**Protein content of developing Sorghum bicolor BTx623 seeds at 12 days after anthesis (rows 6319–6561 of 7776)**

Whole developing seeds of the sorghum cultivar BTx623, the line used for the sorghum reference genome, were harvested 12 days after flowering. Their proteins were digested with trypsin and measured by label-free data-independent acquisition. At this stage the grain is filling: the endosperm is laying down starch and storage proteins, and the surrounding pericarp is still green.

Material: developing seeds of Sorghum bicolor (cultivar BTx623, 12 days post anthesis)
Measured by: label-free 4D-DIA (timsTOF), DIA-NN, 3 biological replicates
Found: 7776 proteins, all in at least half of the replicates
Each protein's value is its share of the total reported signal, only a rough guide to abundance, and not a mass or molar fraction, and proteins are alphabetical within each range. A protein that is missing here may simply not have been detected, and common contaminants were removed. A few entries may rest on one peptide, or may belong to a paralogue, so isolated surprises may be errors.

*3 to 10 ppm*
GCP2 – Glycoprotease 2 [A0A1Z5R2K0]
RS2Z35 – Arginine/serine-rich splicing factor R2SZ35 transcript I [M1HAF9]
SCL25B – Arginine/serine-rich splicing factor SCL25B transcript I [C5X386]
SORBI_3001G007400 – RRM domain-containing protein [C5WS00]
SORBI_3001G007800 – DDB1- and CUL4-associated factor 13 [C5WS04]
SORBI_3001G008100 – Transmembrane protein 70, mitochondrial [C5WS07]
SORBI_3001G026500 – SBP-type domain-containing protein [C5WU18]
SORBI_3001G058800 – Cysteine proteinase [C5WX88]
SORBI_3001G066000 – glutathione transferase [C5WY76]
SORBI_3001G073400 – Uncharacterized protein [C5WZ60]
SORBI_3001G111150 – Uncharacterized protein [A0A1Z5S573]
SORBI_3001G112400 – Cytochrome c oxidase assembly protein CtaG [C5WMZ8]
SORBI_3001G117400 – DNA-directed RNA polymerase subunit [C5WN30]
SORBI_3001G125200 – TOG domain-containing protein [A0A1B6QIP9]
SORBI_3001G146900 – At4g15545-like C-terminal domain-containing protein [C5WQF2]
SORBI_3001G162500 – LIM zinc-binding domain-containing protein [A0A1B6QJ84]
SORBI_3001G171500 – Presenilin [A0A1B6QJF6]
SORBI_3001G175100 – DEK-C domain-containing protein [A0A1Z5S646]
SORBI_3001G175800 – Uncharacterized protein [C5WTB0]
SORBI_3001G205900 – procollagen-proline 4-dioxygenase [C5WXA6]
SORBI_3001G206100 – Wings apart-like protein C-terminal domain-containing protein [A0A1B6QK00]
SORBI_3001G249500 – Glutathione S-transferase [A0A1B6QKT4]
SORBI_3001G261501 – CG-1 domain-containing protein [A0A1Z5S7V0]
SORBI_3001G279100 – Uncharacterized protein [A0A1Z5S7Z3]
SORBI_3001G280400 – Uncharacterized protein [C5WQK7]
SORBI_3001G305100 – Pectin acetylesterase [A0A1B6QM07]
SORBI_3001G308400 – Syndetin C-terminal domain-containing protein [C5WTG6]
SORBI_3001G310700 – non-specific serine/threonine protein kinase [A0A1Z5S8G5]
SORBI_3001G314500 – UBC core domain-containing protein [C5WUE8]
SORBI_3001G330500 – Leucine-rich repeat-containing N-terminal plant-type domain-containing protein [C5WVM2]
SORBI_3001G340000 – E3 ubiquitin protein ligase [A0A1Z5S9J7]
SORBI_3001G340500 – Small nuclear ribonucleoprotein G [C5WWN1]
SORBI_3001G351400 – Peptidase C14 caspase domain-containing protein [A0A1B6QMS6]
SORBI_3001G366700 – HP domain-containing protein [C5WZN4]
SORBI_3001G395200 – Uncharacterized protein [C5WMG4]
SORBI_3001G396300 – CP12 domain-containing protein [C5WMH4]
SORBI_3001G435900 – Uncharacterized protein [C5WQX1]
SORBI_3001G447600 – Squalene monooxygenase [C5WRR5]
SORBI_3001G468000 – Uncharacterized protein [C5WTV3]
SORBI_3001G472000 – Amine oxidase domain-containing protein [A0A1B6QPW6]
SORBI_3001G488000 – Uncharacterized protein [C5WVX5]
SORBI_3001G506000 – Uncharacterized protein [C5WY00]
SORBI_3001G509800 – Gnk2-homologous domain-containing protein [C5WYW6]
SORBI_3001G521500 – 1,3-beta-glucan synthase [A0A1Z5SBN5]
SORBI_3001G539016 – C2 NT-type domain-containing protein [A0A1B6QR73]
SORBI_3002G000500 – NAD(P)-binding domain-containing protein [C5X6I5]
SORBI_3002G005000 – Suppressor of forked domain-containing protein [C5X762]
SORBI_3002G028000 – Bifunctional inhibitor/plant lipid transfer protein/seed storage helical domain-containing protein [C5X8V5]
SORBI_3002G030900 – NADP-dependent oxidoreductase domain-containing protein [C5X9G4]
SORBI_3002G040300 – Uncharacterized protein [C5XA77]
SORBI_3002G052000 – Uncharacterized protein [A0A1W0W2F4]
SORBI_3002G054200 – Uncharacterized protein [C5XB23]
SORBI_3002G054800 – BZIP domain-containing protein [C5XB30]
SORBI_3002G064400 – Uncharacterized protein [C5XBX2]
SORBI_3002G081100 – K Homology domain-containing protein [C5XDG1]
SORBI_3002G153500 – Ras-related protein RGP1 [C5X867]
SORBI_3002G172200 – non-specific serine/threonine protein kinase [C5X9V5]
SORBI_3002G193100 – Uncharacterized protein [C5XC28]
SORBI_3002G198000 – Protein CHLORORESPIRATORY REDUCTION 6, chloroplastic [C5XC72]
SORBI_3002G199400 – O-fucosyltransferase family protein [C5XC90]
SORBI_3002G205100 – Uncharacterized protein [C5XCX0]
SORBI_3002G210100 – AAA+ ATPase domain-containing protein [C5XDJ9]
SORBI_3002G217000 – DRBM domain-containing protein [A0A1B6QCS1]
SORBI_3002G227700 – Alpha/beta hydrolase fold-3 domain-containing protein [A0A1W0W5K0]
SORBI_3002G238500 – Protein kinase G11A [A0A1B6QD66]
SORBI_3002G260700 – ADP-ribosylation factor GTPase-activating protein AGD3 [C5X5B2]
SORBI_3002G292900 – RING-type domain-containing protein [C5X7R8]
SORBI_3002G319500 – AAA+ ATPase domain-containing protein [C5XA20]
SORBI_3002G339800 – B3 domain-containing transcription factor VAL3 [A0A1B6QF04]
SORBI_3002G355300 – RRM domain-containing protein [C5XCH7]
SORBI_3002G380500 – RRM domain-containing protein [A0A1B6QFQ0]
SORBI_3002G395300 – Alpha/beta hydrolase fold-3 domain-containing protein [C5X3Z2]
SORBI_3002G419700 – EF-hand domain-containing protein [C5X5N4]
SORBI_3002G423200 – Importin subunit alpha [A0A1B6QGH0]
SORBI_3003G017500 – Thioredoxin domain-containing protein [C5XKG8]
SORBI_3003G023500 – t-SNARE coiled-coil homology domain-containing protein [C5XL52]
SORBI_3003G070600 – Uncharacterized protein [C5XPZ4]
SORBI_3003G070700 – Uncharacterized protein [C5XPZ5]
SORBI_3003G092400 – RING-type E3 ubiquitin transferase [C5XE68]
SORBI_3003G096300 – START domain-containing protein [A0A1W0VWF3]
SORBI_3003G105600 – NAC domain-containing protein [C5XF21]
SORBI_3003G110700 – SnoaL-like domain-containing protein [A0A1B6Q2L0]
SORBI_3003G117800 – C3H1-type domain-containing protein [A0A1W0VWX6]
SORBI_3003G127300 – Complex I assembly factor TIMMDC1, mitochondrial [C5XGM4]
SORBI_3003G150100 – Uncharacterized protein [A0A1B6Q3A9]
SORBI_3003G161500 – Uncharacterized protein [A0A1W0VXJ9]
SORBI_3003G173600 – MPN domain-containing protein [A0A1W0VXQ5]
SORBI_3003G183300 – Peroxidase [C5XMX0]
SORBI_3003G212500 – J domain-containing protein [C5XQB2]
SORBI_3003G247000 – mannan endo-1,4-beta-mannosidase [C5XFX7]
SORBI_3003G252200 – Homeobox-DDT domain protein RLT1 [A0A1B6Q589]
SORBI_3003G261800 – EamA domain-containing protein [A0A1W0VZ22]
SORBI_3003G264100 – DNA 3'-5' helicase [C5XGX0]
SORBI_3003G275200 – Methyltransferase type 11 domain-containing protein [A0A1W0VZ48]
SORBI_3003G281900 – RCC1-like domain-containing protein [A0A1W0VZB0]
SORBI_3003G285900 – Pathogen-related protein [C5XJ27]
SORBI_3003G301500 – Riboflavin kinase [C5XKS5]
SORBI_3003G308500 – Uncharacterized protein [C5XKY5]
SORBI_3003G309600 – Uncharacterized protein [C5XKZ4]
SORBI_3003G312400 – Dymeclin [A0A1B6Q6C9]
SORBI_3003G329800 – Uncharacterized protein [A0A1W0W039]
SORBI_3003G342200 – NAD-dependent epimerase/dehydratase domain-containing protein [C5XNX8]
SORBI_3003G344900 – SelT-like protein [C5XP02]
SORBI_3003G355000 – Transcription initiation factor TFIID subunit 12 domain-containing protein [A0A1W0W0H1]
SORBI_3003G373600 – glycine hydroxymethyltransferase [C5XRB9]
SORBI_3003G375300 – Hexosyltransferase [A0A1B6Q7A1]
SORBI_3003G384200 – Beta-hexosaminidase [A0A1B6Q7F9]
SORBI_3003G389100 – Formin-like protein [C5XFD3]
SORBI_3003G394500 – GPI transamidase component PIG-S [C5XFI1]
SORBI_3003G412800 – Aminopeptidase [C5XH08]
SORBI_3004G016400 – Aminoalcoholphosphotransferase [C5XSY5]
SORBI_3004G017400 – Actin-binding transcription modulator [C5XSZ1]
SORBI_3004G028100 – Uncharacterized protein [C5XTT0]
SORBI_3004G042000 – FAD/NAD(P)-binding domain-containing protein [C5XUP9]
SORBI_3004G044000 – Uncharacterized protein [C5XUR8]
SORBI_3004G055000 – Peptidase M41 domain-containing protein [C5XW36]
SORBI_3004G059000 – non-specific serine/threonine protein kinase [C5XW65]
SORBI_3004G064800 – Heptahelical transmembrane protein 2 [A0A194YN15]
SORBI_3004G069000 – Uncharacterized protein [C5XWY8]
SORBI_3004G079200 – J domain-containing protein [C5XXG7]
SORBI_3004G084500 – GPI-anchor transamidase [A0A1Z5RLF9]
SORBI_3004G086000 – RanBP2-type domain-containing protein [A0A194YNI9]
SORBI_3004G099300 – Major facilitator superfamily (MFS) profile domain-containing protein [A0A194YNQ0]
SORBI_3004G108400 – HMA domain-containing protein [C5XZ15]
SORBI_3004G122500 – Dynein light chain [C5XZZ1]
SORBI_3004G125800 – Tocopherol cyclase [A0A1Z5RM39]
SORBI_3004G128900 – Tr-type G domain-containing protein [A0A194YPA2]
SORBI_3004G140600 – Exonuclease domain-containing protein [C5Y140]
SORBI_3004G143475 – C2 domain-containing protein [A0A1Z5RME0]
SORBI_3004G157400 – BING4 C-terminal domain-containing protein [C5XSP0]
SORBI_3004G195900 – SMP domain-containing protein [C5XWC7]
SORBI_3004G203500 – Actin-related protein 3 [A0A194YRV0]
SORBI_3004G203600 – RCC1-like domain-containing protein [C5XX40]
SORBI_3004G220900 – Uncharacterized protein [A0A1Z5RNP0]
SORBI_3004G229200 – Phi-1-like phosphate-induced protein [C5XYB3]
SORBI_3004G234100 – phosphoglycerate mutase (2,3-diphosphoglycerate-dependent) [A0A194YR83]
SORBI_3004G237700 – DCD domain-containing protein [A0A194YRE3]
SORBI_3004G241600 – MAGE domain-containing protein [A0A194YRC5]
SORBI_3004G247200 – Endoplasmic reticulum transmembrane protein [C5XZA1]
SORBI_3004G252100 – H/ACA ribonucleoprotein complex subunit 2 [C5XZE5]
SORBI_3004G295400 – acetylglutamate kinase [C5XRY3]
SORBI_3004G298100 – Plastid ribosomal protein L19 [C5XS12]
SORBI_3004G300701 – Leucine-rich repeat-containing N-terminal plant-type domain-containing protein [A0A1Z5RQ85]
SORBI_3004G322400 – RIC1 C-terminal alpha solenoid region domain-containing protein [A0A194YTR3]
SORBI_3004G351600 – Nonsense-mediated mRNA decay factor SMG8 [A0A1Z5RQN2]
SORBI_3005G008800 – Raptor N-terminal CASPase-like domain-containing protein [A0A1B6PPJ4]
SORBI_3005G024300 – Calmodulin-like protein 1 [C5Y416]
SORBI_3005G029400 – Strictosidine synthase conserved region domain-containing protein [A0A1B6PPV0]
SORBI_3005G051700 – Knottin scorpion toxin-like domain-containing protein [C5Y5K4]
SORBI_3005G058500 – Knottin scorpion toxin-like domain-containing protein [A0A1B6PQE7]
SORBI_3005G177600 – GH18 domain-containing protein [C5Y5V0]
SORBI_3006G010400 – tRNA-dihydrouridine(47) synthase [NAD(P)(+)] [C5YBR5]
SORBI_3006G013300 – Protein kinase domain-containing protein [C5YC38]
SORBI_3006G054500 – Membrane-anchored ubiquitin-fold protein [C5YEV4]
SORBI_3006G056300 – FAD-binding PCMH-type domain-containing protein [A0A1B6PKE9]
SORBI_3006G058000 – Carboxypeptidase [C5YF83]
SORBI_3006G068100 – Purple acid phosphatase [A0A1B6PKN0]
SORBI_3006G083600 – Protein EI24 homolog [C5Y8P2]
SORBI_3006G096300 – NADP-dependent oxidoreductase domain-containing protein [A0A1B6PL59]
SORBI_3006G135800 – Peroxidase [A0A1Z5RDP8]
SORBI_3006G157900 – C2 domain-containing protein [C5YCV8]
SORBI_3006G164300 – Uncharacterized protein [A0A1B6PMB1]
SORBI_3006G183000 – RING-type E3 ubiquitin transferase [A0A1B6PMQ7]
SORBI_3006G185900 – Cytochrome P450 704C1 [C5YE57]
SORBI_3006G192800 – Protein MULTIPLE CHLOROPLAST DIVISION SITE 1 [C5YEL0]
SORBI_3006G194400 – Cyclin-like domain-containing protein [C5YEN1]
SORBI_3006G197700 – RRM domain-containing protein [C5YF03]
SORBI_3006G199000 – Bet v I/Major latex protein domain-containing protein [A0A1Z5REP9]
SORBI_3006G200800 – Phosphoribulokinase [C5YF36]
SORBI_3006G215800 – Uncharacterized protein [C5YG21]
SORBI_3006G216800 – Peroxisomal ATPase PEX6 [C5YG31]
SORBI_3006G217900 – Protein kinase domain-containing protein [C5YG40]
SORBI_3006G242500 – CDT1 Geminin-binding domain-containing protein [C5Y946]
SORBI_3006G257600 – Ubiquitin carboxyl-terminal hydrolase [A0A1Z5RFH8]
SORBI_3006G265200 – RING-type domain-containing protein [A0A1B6PP22]
SORBI_3006G269700 – Tetraspanin [C5YAL2]
SORBI_3006G269900 – Bystin [A0A1B6PP55]
SORBI_3006G281500 – Prenylcysteine lyase domain-containing protein [C5YB59]
SORBI_3006G281700 – Probable magnesium transporter [A0A1Z5RFZ6]
SORBI_3007G004900 – Uncharacterized protein [A0A1B6PEQ2]
SORBI_3007G025300 – BHLH domain-containing protein [A0A1B6PF71]
SORBI_3007G031600 – C3H1-type domain-containing protein [A0A1B6PF96]
SORBI_3007G038800 – Uncharacterized protein [A0A1Z5R7Y1]
SORBI_3007G038900 – Uncharacterized protein [C5YGT4]
SORBI_3007G052400 – Rubredoxin-like domain-containing protein [A0A1Z5R871]
SORBI_3007G076400 – Helicase C-terminal domain-containing protein [C5YIV0]
SORBI_3007G086500 – AUGMIN subunit 1 [A0A1Z5R8Q4]
SORBI_3007G096200 – Nuclear pore complex protein NUP43 [C5YJW5]
SORBI_3007G115200 – Nudix hydrolase domain-containing protein [A0A1Z5RA95]
SORBI_3007G119300 – Endoglucanase [C5YKM9]
SORBI_3007G172200 – Myotubularin phosphatase domain-containing protein [A0A1B6PIA0]
SORBI_3007G188100 – non-specific serine/threonine protein kinase [A0A1Z5RAM1]
SORBI_3007G210801 – JmjC domain-containing protein [A0A1Z5RAY1]
SORBI_3007G217800 – DUF1618 domain-containing protein [A0A1Z5RC70]
SORBI_3007G225100 – C2H2-type domain-containing protein [C5YJP9]
SORBI_3008G004000 – Ribosome assembly factor mrt4 [A0A1B6PAM3]
SORBI_3008G019700 – Uncharacterized protein [C5YQR2]
SORBI_3008G058000 – Dynamin-type G domain-containing protein [C5YSU4]
SORBI_3008G060000 – non-specific serine/threonine protein kinase [A0A1B6PBV9]
SORBI_3008G088600 – Ribosome biogenesis protein slx9-like [C5YU62]
SORBI_3008G102600 – Uncharacterized protein [C5YNW4]
SORBI_3008G125900 – Drought induced 19 protein type zinc-binding domain-containing protein [C5YPM5]
SORBI_3008G160400 – NAB domain-containing protein [A0A1B6PDZ7]
SORBI_3008G182800 – Thaumatin-like protein [C5YSK6]
SORBI_3009G024100 – Kinesin motor domain-containing protein [C5YZ16]
SORBI_3009G040900 – Sucrose-phosphatase [A0A1B6P6F1]
SORBI_3009G043000 – Thioredoxin domain-containing protein [A0A1B6P6N7]
SORBI_3009G044300 – PWWP domain-containing protein [A0A1Z5R220]
SORBI_3009G063400 – Cellulose synthase [C5Z153]
SORBI_3009G083200 – NFACT RNA-binding domain-containing protein [C5YV38]
SORBI_3009G093100 – Protein kinase domain-containing protein [C5YVQ8]
SORBI_3009G099200 – VHS domain-containing protein [C5YW66]
SORBI_3009G104600 – Late embryogenesis abundant protein [Q0MRQ9]
SORBI_3009G109300 – DNA primase [A0A1B6P8E2]
SORBI_3009G135600 – UBA domain-containing protein [C5YXS8]
SORBI_3009G143400 – Uncharacterized protein [C5YY78]
SORBI_3009G151400 – S-acyltransferase [A0A1Z5R2S9]
SORBI_3009G160200 – PRA1 family protein [A0A1B6P942]
SORBI_3009G172400 – GAT domain-containing protein [A0A1B6P963]
SORBI_3009G179200 – Endoplasmic reticulum vesicle transporter C-terminal domain-containing protein [C5YZY3]
SORBI_3009G179900 – EF-hand domain-containing protein [A0A1Z5R3A4]
SORBI_3009G189100 – H/ACA ribonucleoprotein complex non-core subunit NAF1 [C5Z0Q7]
SORBI_3009G204400 – U3 small nucleolar ribonucleoprotein protein MPP10 [A0A1Z5R3M2]
SORBI_3009G210500 – Btz domain-containing protein [A0A1B6P9Q5]
SORBI_3009G235100 – Era-type G domain-containing protein [A0A1Z5R3Y2]
SORBI_3009G244700 – J domain-containing protein [C5YWE9]
SORBI_3009G249800 – Bms1-type G domain-containing protein [C5YWK4]
SORBI_3010G011900 – Uncharacterized protein [C5Z2T2]
SORBI_3010G028000 – Ribosome-binding factor A [C5Z3G4]
SORBI_3010G037600 – GDSL esterase/lipase APG [C5Z3Y9]
SORBI_3010G045100 – Uncharacterized protein [C5Z4E6]
SORBI_3010G080500 – Jasmonate O-methyltransferase [C5Z6F5]
SORBI_3010G080700 – DNA-directed RNA polymerase subunit beta [A0A194YHZ1]
SORBI_3010G105400 – Nuclear condensin complex subunit 3 C-terminal domain-containing protein [A0A194YIC0]
SORBI_3010G112700 – NHL repeat-containing protein [C5Z8F9]
SORBI_3010G147833 – Uncharacterized protein [A0A1W0VT41]
SORBI_3010G190600 – Uncharacterized protein [A0A194YK74]
SORBI_3010G202600 – RING-type E3 ubiquitin transferase [A0A194YKH3]
SORBI_3010G219500 – peptidylprolyl isomerase [A0A1W0VUA2]
SORBI_3010G250800 – Uncharacterized protein [A0A194YLA4]
SORBI_3010G260500 – Pre-mRNA-splicing factor SYF2 [C5Z9E6]
SORBI_3010G264100 – C2H2-type domain-containing protein [A0A194YLM0]
SWEET1A – Bidirectional sugar transporter SWEET1a [P0DKJ3]